Title: Staphopain A (sspP) in Staphylococcus aureus

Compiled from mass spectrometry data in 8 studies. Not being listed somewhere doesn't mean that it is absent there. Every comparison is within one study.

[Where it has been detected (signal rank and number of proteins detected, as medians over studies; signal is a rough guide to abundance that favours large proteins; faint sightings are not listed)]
• cultured cells — rank 980 of 1600 (4 studies, 840 to 1100)

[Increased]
• stationary phase vs exponential phase, in Staphylococcus aureus NCTC8325 cultures in Mueller-Hinton broth: 10x (n=4)
• pknB deletion vs wild type, in Staphylococcus aureus cultures exposed to acidic DMEM: 2.1x (n=4)
• A549 cell infection environment vs TSB medium, in ciprofloxacin-sensitive Staphylococcus aureus (strain NCTC 8325 background): 1.5x (n=3)
• monensin-resistant mutant 1 vs susceptible parent strain, in Staphylococcus aureus USA300 JE2 strains grown in Mueller-Hinton broth: 1.6x (n=2)
• monensin-resistant mutant 2 vs susceptible parent strain, in Staphylococcus aureus USA300 JE2 strains grown in Mueller-Hinton broth: 3.1x (n=2)
• monensin-resistant mutant 3 vs susceptible parent strain, in Staphylococcus aureus USA300 JE2 strains grown in Mueller-Hinton broth: 1.6x (n=2)
• monensin-resistant mutant 4 vs susceptible parent strain, in Staphylococcus aureus USA300 JE2 strains grown in Mueller-Hinton broth: 3.4x (n=2)
• TiO2 nanotube surface vs plain 3D-printed titanium surface, in Staphylococcus aureus NCTC 8325 bacteria adhered to 3D-printed Ti-6Al-4V ELI surfaces for 8 h: 2.8x (n=3)

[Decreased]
• 0.39 µM I16 vs DMSO, stationary phase, in Staphylococcus aureus NCTC 8325 cultures in stationary growth phase: 3.2x (n=3)
• 3.13 µM I16 vs DMSO, stationary phase, in Staphylococcus aureus NCTC 8325 cultures in stationary growth phase: 5.1x (n=3)

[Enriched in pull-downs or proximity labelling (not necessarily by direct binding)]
• ABP2 probe (2 uM) vs DMSO, in activity-based probe pull-downs from Staphylococcus aureus cells: 2.3x (n=3)

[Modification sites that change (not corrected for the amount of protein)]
• T302 and/or T303 and/or Y304 phosphorylation (Q2G2R8): pknB deletion vs wild type, in Staphylococcus aureus cultures exposed to acidic DMEM: 3.4x higher (n=4)